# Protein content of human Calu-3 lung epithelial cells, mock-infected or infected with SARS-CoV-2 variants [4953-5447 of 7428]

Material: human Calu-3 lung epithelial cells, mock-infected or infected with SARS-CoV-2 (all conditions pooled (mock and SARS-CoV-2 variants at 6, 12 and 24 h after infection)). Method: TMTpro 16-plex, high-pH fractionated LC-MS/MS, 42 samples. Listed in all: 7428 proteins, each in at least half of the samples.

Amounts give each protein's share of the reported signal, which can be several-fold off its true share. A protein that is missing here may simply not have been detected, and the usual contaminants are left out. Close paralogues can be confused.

4953. R3HCC1 [Q9Y3T6] — 27 ppm
4954. CMSS1 [Q9BQ75] — 27 ppm
4955. EVI5 [O60447] — 27 ppm
4956. PAAF1 [Q9BRP4] — 27 ppm
4957. GSK3B [P49841] — 27 ppm
4958. ARFRP1 [Q13795] — 27 ppm
4959. BUD23 [O43709] — 27 ppm
4960. UHRF2 [Q96PU4] — 27 ppm
4961. ZBTB8OS [Q8IWT0] — 27 ppm
4962. CAMSAP2 [Q08AD1] — 27 ppm
4963. EPHX4 [Q8IUS5] — 27 ppm
4964. MIB1 [Q86YT6] — 27 ppm
4965. GALT [P07902] — 27 ppm
4966. RBM45 [Q8IUH3] — 27 ppm
4967. APOBEC3F [Q8IUX4] — 27 ppm
4968. GATD1 [Q8NB37] — 27 ppm
4969. RPL22L1 [Q6P5R6] — 27 ppm
4970. DGCR8 [Q8WYQ5] — 27 ppm
4971. TSPAN14 [Q8NG11] — 27 ppm
4972. CMPK2 [Q5EBM0] — 27 ppm
4973. POGK [Q9P215] — 27 ppm
4974. C2orf49 [Q9BVC5] — 27 ppm
4975. QPCTL [Q9NXS2] — 27 ppm
4976. RNF2 [Q99496] — 27 ppm
4977. SHCBP1 [Q8NEM2] — 27 ppm
4978. IFT56 [A0AVF1] — 27 ppm
4979. CHCHD4 [Q8N4Q1] — 27 ppm
4980. TMED1 [Q13445] — 27 ppm
4981. KIF20B [Q96Q89] — 27 ppm
4982. PJA1 [Q8NG27] — 27 ppm
4983. RPTOR [Q8N122] — 27 ppm
4984. MTHFSD [Q2M296] — 27 ppm
4985. FLNC [Q14315] — 27 ppm
4986. VMA21 [Q3ZAQ7] — 27 ppm
4987. CENPB [P07199] — 27 ppm
4988. TRAPPC10 [P48553] — 27 ppm
4989. SYPL1 [Q16563] — 27 ppm
4990. ATRN [O75882] — 27 ppm
4991. UBE2D1 [P51668] — 27 ppm
4992. CPNE4 [Q96A23] — 26 ppm
4993. FTL [P02792] — 26 ppm
4994. CIAO1 [O76071] — 26 ppm
4995. SLX9 [Q9NSI2] — 26 ppm
4996. RB1CC1 [Q8TDY2] — 26 ppm
4997. GTSE1 [Q9NYZ3] — 26 ppm
4998. GGNBP2 [Q9H3C7] — 26 ppm
4999. CCND1 [P24385] — 26 ppm
5000. BCL2L15 [Q5TBC7] — 26 ppm
5001. RGS3 [P49796] — 26 ppm
5002. REEP6 [Q96HR9] — 26 ppm
5003. ACBD7 [Q8N6N7] — 26 ppm
5004. UBN1 [Q9NPG3] — 26 ppm
5005. MRPL57 [Q9BQC6] — 26 ppm
5006. SKAP2 [O75563] — 26 ppm
5007. LONP2 [Q86WA8] — 26 ppm
5008. ITM2B [Q9Y287] — 26 ppm
5009. DR1 [Q01658] — 26 ppm
5010. DNAJB4 [Q9UDY4] — 26 ppm
5011. SNX17 [Q15036] — 26 ppm
5012. SLC44A4 [Q53GD3] — 26 ppm
5013. CDK19 [Q9BWU1] — 26 ppm
5014. TNIK [Q9UKE5] — 26 ppm
5015. STX6 [O43752] — 26 ppm
5016. TRIT1 [Q9H3H1] — 26 ppm
5017. LGALSL [Q3ZCW2] — 26 ppm
5018. TXNIP [Q9H3M7] — 26 ppm
5019. DAAM1 [Q9Y4D1] — 26 ppm
5020. NFRKB [Q6P4R8] — 26 ppm
5021. UXT [Q9UBK9] — 26 ppm
5022. TRIM4 [Q9C037] — 26 ppm
5023. WDR6 [Q9NNW5] — 26 ppm
5024. NDST1 [P52848] — 26 ppm
5025. MCFD2 [Q8NI22] — 26 ppm
5026. PINX1 [Q96BK5] — 26 ppm
5027. MED29 [Q9NX70] — 26 ppm
5028. DYNLL2 [Q96FJ2] — 26 ppm
5029. IGFBP7 [Q16270] — 26 ppm
5030. DYM [Q7RTS9] — 26 ppm
5031. TRAF2 [Q12933] — 26 ppm
5032. NDUFA3 [O95167] — 26 ppm
5033. OMA1 [Q96E52] — 26 ppm
5034. PTBP3 [O95758] — 26 ppm
5035. METTL21A [Q8WXB1] — 26 ppm
5036. NDUFAF1 [Q9Y375] — 26 ppm
5037. ARRDC1 [Q8N5I2] — 26 ppm
5038. LMBRD2 [Q68DH5] — 26 ppm
5039. SMG5 [Q9UPR3] — 26 ppm
5040. CENPC [Q03188] — 26 ppm
5041. SPIN1 [Q9Y657] — 26 ppm
5042. DNMBP [Q6XZF7] — 26 ppm
5043. MON1B [Q7L1V2] — 26 ppm
5044. RELB [Q01201] — 26 ppm
5045. CEBPB [P17676] — 26 ppm
5046. PRKCZ [Q05513] — 26 ppm
5047. ELP6 [Q0PNE2] — 25 ppm
5048. ATXN7L3B [Q96GX2] — 25 ppm
5049. NFYB [P25208] — 25 ppm
5050. ANAPC4 [Q9UJX5] — 25 ppm
5051. PPP2R1B [P30154] — 25 ppm
5052. NIPSNAP3A [Q9UFN0] — 25 ppm
5053. BLTP2 [Q14667] — 25 ppm
5054. PLEKHG3 [A1L390] — 25 ppm
5055. EPM2AIP1 [Q7L775] — 25 ppm
5056. CEPT1 [Q9Y6K0] — 25 ppm
5057. PCCA [P05165] — 25 ppm
5058. DTNBP1 [Q96EV8] — 25 ppm
5059. NAA30 [Q147X3] — 25 ppm
5060. SNRPD1 [P62314] — 25 ppm
5061. TXNL4B [Q9NX01] — 25 ppm
5062. PRRC2B [Q5JSZ5] — 25 ppm
5063. ZFC3H1 [O60293] — 25 ppm
5064. MT-ND4 [P03905] — 25 ppm
5065. CAV2 [P51636] — 25 ppm
5066. P4HTM [Q9NXG6] — 25 ppm
5067. SEPHS2 [Q99611] — 25 ppm
5068. MCEE [Q96PE7] — 25 ppm
5069. TLCD4 [Q96MV1] — 25 ppm
5070. RASEF [Q8IZ41] — 25 ppm
5071. SMARCAD1 [Q9H4L7] — 25 ppm
5072. AKT1S1 [Q96B36] — 25 ppm
5073. RBMX2 [Q9Y388] — 25 ppm
5074. RPUSD4 [Q96CM3] — 25 ppm
5075. MTMR3 [Q13615] — 25 ppm
5076. C19orf47 [Q8N9M1] — 25 ppm
5077. USP19 [O94966] — 25 ppm
5078. CHPF [Q8IZ52] — 25 ppm
5079. DTD1 [Q8TEA8] — 25 ppm
5080. APOO [Q9BUR5] — 25 ppm
5081. NPC1 [O15118] — 25 ppm
5082. HDAC7 [Q8WUI4] — 25 ppm
5083. GABRP [O00591] — 25 ppm
5084. WIPI1 [Q5MNZ9] — 25 ppm
5085. KCTD10 [Q9H3F6] — 25 ppm
5086. COX15 [Q7KZN9] — 25 ppm
5087. CD151 [P48509] — 25 ppm
5088. GOLM2 [Q6P4E1] — 25 ppm
5089. AP4B1 [Q9Y6B7] — 25 ppm
5090. RMND1 [Q9NWS8] — 25 ppm
5091. NTPCR [Q9BSD7] — 25 ppm
5092. JAGN1 [Q8N5M9] — 25 ppm
5093. PHC3 [Q8NDX5] — 25 ppm
5094. B4GALT4 [O60513] — 25 ppm
5095. ZNF143 [P52747] — 25 ppm
5096. KTI12 [Q96EK9] — 25 ppm
5097. LIMD1 [Q9UGP4] — 25 ppm
5098. MCAM [P43121] — 25 ppm
5099. KLHL36 [Q8N4N3] — 25 ppm
5100. DUS1L [Q6P1R4] — 25 ppm
5101. POT1 [Q9NUX5] — 25 ppm
5102. SEPTIN5 [Q99719] — 24 ppm
5103. CTSS [P25774] — 24 ppm
5104. WDR62 [O43379] — 24 ppm
5105. MUL1 [Q969V5] — 24 ppm
5106. TLE1 [Q04724] — 24 ppm
5107. MSL3 [Q8N5Y2] — 24 ppm
5108. SAMD9L [Q8IVG5] — 24 ppm
5109. UBAC2 [Q8NBM4] — 24 ppm
5110. KIAA2013 [Q8IYS2] — 24 ppm
5111. TMEM223 [A0PJW6] — 24 ppm
5112. ITSN1 [Q15811] — 24 ppm
5113. GPATCH4 [Q5T3I0] — 24 ppm
5114. PEDS1 [A5PLL7] — 24 ppm
5115. ROMO1 [P60602] — 24 ppm
5116. CHST4 [Q8NCG5] — 24 ppm
5117. SARAF [Q96BY9] — 24 ppm
5118. SULF2 [Q8IWU5] — 24 ppm
5119. CYP2J2 [P51589] — 24 ppm
5120. ZNF217 [O75362] — 24 ppm
5121. TRMT61A [Q96FX7] — 24 ppm
5122. SNX15 [Q9NRS6] — 24 ppm
5123. PPP1R11 [O60927] — 24 ppm
5124. CDCA3 [Q99618] — 24 ppm
5125. B3GNT3 [Q9Y2A9] — 24 ppm
5126. HECTD4 [Q9Y4D8] — 24 ppm
5127. COMMD2 [Q86X83] — 24 ppm
5128. FKBP1A [P62942] — 24 ppm
5129. MBLAC2 [Q68D91] — 24 ppm
5130. VTI1B [Q9UEU0] — 24 ppm
5131. SP140L [Q9H930] — 24 ppm
5132. LMTK2 [Q8IWU2] — 24 ppm
5133. SCO1 [O75880] — 24 ppm
5134. TGFBR2 [P37173] — 24 ppm
5135. SYNE1 [Q8NF91] — 24 ppm
5136. INPP5K [Q9BT40] — 24 ppm
5137. STEAP3 [Q658P3] — 24 ppm
5138. FRRS1 [Q6ZNA5] — 24 ppm
5139. ERCC6 [Q03468] — 24 ppm
5140. TTC39C [Q8N584] — 24 ppm
5141. KHDC4 [Q7Z7F0] — 24 ppm
5142. CLASRP [Q8N2M8] — 24 ppm
5143. PHF23 [Q9BUL5] — 24 ppm
5144. SLC39A11 [Q8N1S5] — 24 ppm
5145. TMEM106B [Q9NUM4] — 24 ppm
5146. KDELR1 [P24390] — 24 ppm
5147. UBE2A [P49459] — 24 ppm
5148. DESI1 [Q6ICB0] — 24 ppm
5149. NCKIPSD [Q9NZQ3] — 24 ppm
5150. QTRT1 [Q9BXR0] — 24 ppm
5151. ABCC3 [O15438] — 24 ppm
5152. HPS6 [Q86YV9] — 24 ppm
5153. ESS2 [Q96DF8] — 23 ppm
5154. GPR89B [P0CG08] — 23 ppm
5155. SLAIN2 [Q9P270] — 23 ppm
5156. CDK14 [O94921] — 23 ppm
5157. TRIM59 [Q8IWR1] — 23 ppm
5158. RAB11FIP5 [Q9BXF6] — 23 ppm
5159. RAB3IP [Q96QF0] — 23 ppm
5160. MRPS12 [O15235] — 23 ppm, detected in 28 of 42
5161. POLR3D [P05423] — 23 ppm
5162. ARL6IP1 [Q15041] — 23 ppm
5163. SFT2D3 [Q587I9] — 23 ppm
5164. SEPTIN3 [Q9UH03] — 23 ppm
5165. NSUN4 [Q96CB9] — 23 ppm
5166. SETX [Q7Z333] — 23 ppm
5167. SRA1 [Q9HD15] — 23 ppm
5168. CETN3 [O15182] — 23 ppm
5169. TRMT61B [Q9BVS5] — 23 ppm
5170. NEMP1 [O14524] — 23 ppm
5171. KDM6A [O15550] — 23 ppm
5172. DENND6A [Q8IWF6] — 23 ppm
5173. ATG2A [Q2TAZ0] — 23 ppm
5174. ACBD6 [Q9BR61] — 23 ppm
5175. DSN1 [Q9H410] — 23 ppm
5176. SMAP2 [Q8WU79] — 23 ppm
5177. MROH1 [Q8NDA8] — 23 ppm
5178. METTL17 [Q9H7H0] — 23 ppm
5179. GATC [O43716] — 23 ppm
5180. NOMO1 [Q15155] — 23 ppm
5181. DDX59 [Q5T1V6] — 23 ppm
5182. NOPCHAP1 [Q8N5I9] — 23 ppm
5183. ITPKC [Q96DU7] — 23 ppm
5184. PRSS23 [O95084] — 23 ppm
5185. GOLGA1 [Q92805] — 23 ppm
5186. ARSL [P51690] — 23 ppm
5187. IFT25 [Q9Y547] — 23 ppm
5188. POP4 [O95707] — 23 ppm
5189. DIPK2A [Q8NDZ4] — 23 ppm
5190. SH3BP5L [Q7L8J4] — 23 ppm
5191. NKIRAS2 [Q9NYR9] — 23 ppm
5192. ZNF592 [Q92610] — 23 ppm
5193. EPN2 [O95208] — 23 ppm
5194. EXT2 [Q93063] — 23 ppm
5195. PHF2 [O75151] — 23 ppm
5196. HLA-B [P01889] — 23 ppm
5197. APOBEC3C [Q9NRW3] — 23 ppm
5198. MED8 [Q96G25] — 23 ppm
5199. ALG12 [Q9BV10] — 23 ppm
5200. PIAS2 [O75928] — 23 ppm
5201. LYRM7 [Q5U5X0] — 23 ppm
5202. ACYP2 [P14621] — 23 ppm
5203. MRPL35 [Q9NZE8] — 23 ppm
5204. NDUFV3 [P56181] — 23 ppm
5205. ITGA7 [Q13683] — 23 ppm
5206. ERG28 [Q9UKR5] — 23 ppm
5207. ZNF644 [Q9H582] — 23 ppm
5208. B4GALT1 [P15291] — 23 ppm
5209. XYLT2 [Q9H1B5] — 23 ppm
5210. TGS1 [Q96RS0] — 23 ppm
5211. YJU2 [Q9BW85] — 23 ppm
5212. PDSS2 [Q86YH6] — 23 ppm
5213. METTL2B [Q6P1Q9] — 22 ppm
5214. ZDHHC13 [Q8IUH4] — 22 ppm
5215. FNTB [P49356] — 22 ppm
5216. GOLT1B [Q9Y3E0] — 22 ppm
5217. LGALS7 [P47929] — 22 ppm
5218. GBP3 [Q9H0R5] — 22 ppm
5219. HDDC3 [Q8N4P3] — 22 ppm
5220. ARL2BP [Q9Y2Y0] — 22 ppm
5221. UBE2F [Q969M7] — 22 ppm
5222. ABHD12 [Q8N2K0] — 22 ppm
5223. BEND3 [Q5T5X7] — 22 ppm
5224. ARFGEF3 [Q5TH69] — 22 ppm
5225. PTAR1 [Q7Z6K3] — 22 ppm
5226. MAP2K6 [P52564] — 22 ppm
5227. CD276 [Q5ZPR3] — 22 ppm
5228. TFPI [P10646] — 22 ppm
5229. LIAT1 [Q6ZQX7] — 22 ppm
5230. MEN1 [O00255] — 22 ppm
5231. FHIP2B [Q86V87] — 22 ppm
5232. CCDC127 [Q96BQ5] — 22 ppm
5233. UQCR10 [Q9UDW1] — 22 ppm
5234. TDP1 [Q9NUW8] — 22 ppm
5235. CIR1 [Q86X95] — 22 ppm
5236. SH3RF1 [Q7Z6J0] — 22 ppm
5237. FRMD6 [Q96NE9] — 22 ppm
5238. PTPN13 [Q12923] — 22 ppm
5239. MED18 [Q9BUE0] — 22 ppm
5240. IPO13 [O94829] — 22 ppm
5241. PSD4 [Q8NDX1] — 22 ppm
5242. HMGCR [P04035] — 22 ppm
5243. NEDD1 [Q8NHV4] — 22 ppm
5244. RSPRY1 [Q96DX4] — 22 ppm
5245. NHEJ1 [Q9H9Q4] — 22 ppm
5246. MRM1 [Q6IN84] — 22 ppm
5247. FGFR1OP2 [Q9NVK5] — 22 ppm
5248. KATNA1 [O75449] — 22 ppm
5249. ARHGEF11 [O15085] — 22 ppm
5250. GIT1 [Q9Y2X7] — 22 ppm
5251. C1orf52 [Q8N6N3] — 22 ppm
5252. SLC35E1 [Q96K37] — 22 ppm
5253. HIRA [P54198] — 22 ppm
5254. NAA16 [Q6N069] — 22 ppm
5255. LRRC14 [Q15048] — 22 ppm
5256. FAM76B [Q5HYJ3] — 22 ppm
5257. HMGN4 [O00479] — 22 ppm
5258. COA1 [Q9GZY4] — 22 ppm
5259. TSPAN8 [P19075] — 22 ppm
5260. CCDC9B [Q6ZUT6] — 22 ppm
5261. LIMK2 [P53671] — 22 ppm
5262. SMPD2 [O60906] — 22 ppm
5263. LRRC8E [Q6NSJ5] — 22 ppm
5264. CT83 [Q5H943] — 22 ppm
5265. NFAT5 [O94916] — 22 ppm
5266. ABRACL [Q9P1F3] — 22 ppm
5267. VSIR [Q9H7M9] — 22 ppm
5268. NDUFA11 [Q86Y39] — 22 ppm
5269. ZYG11B [Q9C0D3] — 22 ppm
5270. CLP1 [Q92989] — 22 ppm
5271. C6orf89 [Q6UWU4] — 22 ppm
5272. HJURP [Q8NCD3] — 22 ppm
5273. ACAD10 [Q6JQN1] — 22 ppm
5274. ISOC2 [Q96AB3] — 21 ppm
5275. LAMP2 [P13473] — 21 ppm
5276. VMA22 [Q96NT0] — 21 ppm
5277. CNNM3 [Q8NE01] — 21 ppm
5278. ARHGEF7 [Q14155] — 21 ppm
5279. KIAA0930 [Q6ICG6] — 21 ppm
5280. BCL7A [Q4VC05] — 21 ppm
5281. PCBD2 [Q9H0N5] — 21 ppm, detected in 28 of 42
5282. NSMCE1 [Q8WV22] — 21 ppm
5283. KDM1B [Q8NB78] — 21 ppm
5284. CWF19L2 [Q2TBE0] — 21 ppm
5285. NDRG2 [Q9UN36] — 21 ppm
5286. MYLK [Q15746] — 21 ppm
5287. UBE2R2 [Q712K3] — 21 ppm
5288. TBC1D2B [Q9UPU7] — 21 ppm
5289. PPP1R3D [O95685] — 21 ppm
5290. SNAPIN [O95295] — 21 ppm
5291. SCEL [O95171] — 21 ppm
5292. USP16 [Q9Y5T5] — 21 ppm
5293. TMEM68 [Q96MH6] — 21 ppm
5294. PHRF1 [Q9P1Y6] — 21 ppm
5295. TMUB2 [Q71RG4] — 21 ppm
5296. NECTIN4 [Q96NY8] — 21 ppm
5297. STBD1 [O95210] — 21 ppm
5298. MFHAS1 [Q9Y4C4] — 21 ppm
5299. PPP1R16A [Q96I34] — 21 ppm
5300. CMC2 [Q9NRP2] — 21 ppm
5301. IP6K1 [Q92551] — 21 ppm
5302. IQCE [Q6IPM2] — 21 ppm
5303. SULT1A4 [P0DMN0] — 21 ppm
5304. TAF5 [Q15542] — 21 ppm
5305. CDYL [Q9Y232] — 21 ppm
5306. ISCA2 [Q86U28] — 21 ppm
5307. DNASE2 [O00115] — 21 ppm
5308. FOSB [P53539] — 21 ppm
5309. ERBB3 [P21860] — 21 ppm
5310. EHF [Q9NZC4] — 21 ppm, detected in 28 of 42
5311. EAPP [Q56P03] — 21 ppm
5312. PNPLA2 [Q96AD5] — 21 ppm
5313. NFIA [Q12857] — 21 ppm
5314. HDHD3 [Q9BSH5] — 21 ppm
5315. POLG [P54098] — 21 ppm
5316. PPP6R2 [O75170] — 21 ppm
5317. FADD [Q13158] — 21 ppm
5318. NOSTRIN [Q8IVI9] — 21 ppm
5319. GINS4 [Q9BRT9] — 21 ppm
5320. MGA [Q8IWI9] — 21 ppm
5321. MED17 [Q9NVC6] — 21 ppm
5322. ISCA1 [Q9BUE6] — 21 ppm
5323. PSMG3 [Q9BT73] — 21 ppm
5324. TRIM11 [Q96F44] — 21 ppm
5325. OSTC [Q9NRP0] — 21 ppm
5326. SENP2 [Q9HC62] — 21 ppm
5327. UBE2D2 [P62837] — 21 ppm
5328. ARID2 [Q68CP9] — 21 ppm
5329. METTL16 [Q86W50] — 21 ppm
5330. GPRASP2 [Q96D09] — 21 ppm
5331. TMC4 [Q7Z404] — 21 ppm
5332. ILRUN [Q9H6K1] — 21 ppm
5333. WDR24 [Q96S15] — 21 ppm
5334. SNIP1 [Q8TAD8] — 21 ppm
5335. UBTD2 [Q8WUN7] — 21 ppm
5336. SIGMAR1 [Q99720] — 20 ppm
5337. ZNF451 [Q9Y4E5] — 20 ppm
5338. ZFYVE1 [Q9HBF4] — 20 ppm
5339. ACTR8 [Q9H981] — 20 ppm
5340. RC3H1 [Q5TC82] — 20 ppm
5341. DAD1 [P61803] — 20 ppm
5342. CHCHD2 [Q9Y6H1] — 20 ppm
5343. DPP8 [Q6V1X1] — 20 ppm
5344. C18orf32 [Q8TCD1] — 20 ppm
5345. PPP1CC [P36873] — 20 ppm
5346. EXTL3 [O43909] — 20 ppm
5347. ACTR1B [P42025] — 20 ppm
5348. TMEM168 [Q9H0V1] — 20 ppm
5349. TADA3 [O75528] — 20 ppm
5350. LARP6 [Q9BRS8] — 20 ppm
5351. ABRAXAS1 [Q6UWZ7] — 20 ppm
5352. CCDC59 [Q9P031] — 20 ppm
5353. MTFP1 [Q9UDX5] — 20 ppm
5354. MIS12 [Q9H081] — 20 ppm
5355. SPDL1 [Q96EA4] — 20 ppm
5356. RCE1 [Q9Y256] — 20 ppm
5357. RNF181 [Q9P0P0] — 20 ppm
5358. NCOA7 [Q8NI08] — 20 ppm
5359. MTIF3 [Q9H2K0] — 20 ppm
5360. POLR3C [Q9BUI4] — 20 ppm
5361. ZNF579 [Q8NAF0] — 20 ppm
5362. TRAPPC1 [Q9Y5R8] — 20 ppm
5363. SDR39U1 [Q9NRG7] — 20 ppm
5364. TUT4 [Q5TAX3] — 20 ppm
5365. ANKRD50 [Q9ULJ7] — 20 ppm
5366. AMDHD2 [Q9Y303] — 20 ppm
5367. HIKESHI [Q53FT3] — 20 ppm
5368. RAF1 [P04049] — 20 ppm
5369. PRXL2B [Q8TBF2] — 20 ppm
5370. ACE2 [Q9BYF1] — 20 ppm
5371. MRPL33 [O75394] — 20 ppm
5372. AGTRAP [Q6RW13] — 20 ppm
5373. ITM2C [Q9NQX7] — 20 ppm
5374. NKTR [P30414] — 20 ppm
5375. NRAS [P01111] — 20 ppm
5376. NCALD [P61601] — 20 ppm
5377. CDC45 [O75419] — 20 ppm
5378. TPRN [Q4KMQ1] — 20 ppm
5379. TARBP2 [Q15633] — 20 ppm
5380. USP3 [Q9Y6I4] — 20 ppm
5381. WDTC1 [Q8N5D0] — 20 ppm
5382. RAB28 [P51157] — 20 ppm
5383. CCT6B [Q92526] — 20 ppm
5384. PEX16 [Q9Y5Y5] — 20 ppm
5385. FARP2 [O94887] — 20 ppm
5386. ATF2 [P15336] — 20 ppm
5387. UBE2L6 [O14933] — 20 ppm
5388. MRPS21 [P82921] — 20 ppm
5389. PTRH1 [Q86Y79] — 20 ppm
5390. SPP1 [P10451] — 20 ppm
5391. BIRC5 [O15392] — 20 ppm
5392. E2F4 [Q16254] — 20 ppm
5393. EXOSC1 [Q9Y3B2] — 20 ppm
5394. USP25 [Q9UHP3] — 20 ppm
5395. PRMT9 [Q6P2P2] — 20 ppm
5396. POGLUT2 [Q6UW63] — 20 ppm
5397. MED6 [O75586] — 20 ppm
5398. YPEL5 [P62699] — 20 ppm
5399. RIC8B [Q9NVN3] — 20 ppm
5400. STX17 [P56962] — 20 ppm
5401. AP4S1 [Q9Y587] — 20 ppm
5402. ZNF281 [Q9Y2X9] — 20 ppm
5403. DCP1B [Q8IZD4] — 20 ppm
5404. TRHDE [Q9UKU6] — 20 ppm
5405. RFX5 [P48382] — 20 ppm
5406. CNOT6L [Q96LI5] — 20 ppm
5407. ARID4A [P29374] — 19 ppm
5408. ATP5MF [P56134] — 19 ppm
5409. TFE3 [P19532] — 19 ppm
5410. DERL1 [Q9BUN8] — 19 ppm
5411. NHLRC3 [Q5JS37] — 19 ppm
5412. GXYLT1 [Q4G148] — 19 ppm
5413. OAS1 [P00973] — 19 ppm
5414. RHBDF2 [Q6PJF5] — 19 ppm
5415. IER3IP1 [Q9Y5U9] — 19 ppm
5416. MPHOSPH6 [Q99547] — 19 ppm
5417. MAPKAP1 [Q9BPZ7] — 19 ppm
5418. PCNT [O95613] — 19 ppm
5419. ST7L [Q8TDW4] — 19 ppm
5420. FMC1 [Q96HJ9] — 19 ppm
5421. TUSC2 [O75896] — 19 ppm
5422. CHUK [O15111] — 19 ppm
5423. BOD1 [Q96IK1] — 19 ppm
5424. INTS2 [Q9H0H0] — 19 ppm
5425. RAB8B [Q92930] — 19 ppm
5426. ERCC1 [P07992] — 19 ppm
5427. CLDN10 [P78369] — 19 ppm
5428. ZC3HAV1L [Q96H79] — 19 ppm
5429. CENPH [Q9H3R5] — 19 ppm
5430. ADA [P00813] — 19 ppm
5431. ACP2 [P11117] — 19 ppm
5432. LRCH3 [Q96II8] — 19 ppm
5433. WWC1 [Q8IX03] — 19 ppm
5434. FBP1 [P09467] — 19 ppm
5435. HYPK [Q9NX55] — 19 ppm
5436. ORC6 [Q9Y5N6] — 19 ppm
5437. CPTP [Q5TA50] — 19 ppm
5438. SGF29 [Q96ES7] — 19 ppm
5439. KATNB1 [Q9BVA0] — 19 ppm
5440. SCAMP4 [Q969E2] — 19 ppm
5441. NUDT2 [P50583] — 19 ppm
5442. METTL5 [Q9NRN9] — 19 ppm
5443. FOXP4 [Q8IVH2] — 19 ppm
5444. ACTN2 [P35609] — 19 ppm
5445. RPAP2 [Q8IXW5] — 19 ppm
5446. CBLC [Q9ULV8] — 19 ppm
5447. ANAPC10 [Q9UM13] — 19 ppm